== MRPL19, mitochondrial ribosomal protein L19, Equus caballus ==

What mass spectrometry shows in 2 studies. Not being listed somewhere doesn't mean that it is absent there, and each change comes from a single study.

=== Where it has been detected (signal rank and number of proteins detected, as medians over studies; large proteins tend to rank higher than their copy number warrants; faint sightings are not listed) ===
• left ventricle; no. 1900 of 3600 (2 studies, 1300 to 2500)
• left atrium; no. 2200 of 3800 (2 studies, 1600 to 2800)
• right atrium; no. 2300 of 3900 (2 studies, 1800 to 2800)
• right ventricle; no. 2600 of 4600 (1 study)